WASHC5 WASH complex subunit 5 in Macaca fascicularis [A0A2K5UU23]

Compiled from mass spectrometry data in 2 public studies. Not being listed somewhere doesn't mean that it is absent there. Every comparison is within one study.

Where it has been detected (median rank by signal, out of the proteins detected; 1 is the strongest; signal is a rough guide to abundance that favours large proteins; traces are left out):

• spinal cord; #1600 of 5200 (1 study)
• liver; #1800 of 4300 (1 study)
• cerebral cortex; #2200 of 5300 (1 study)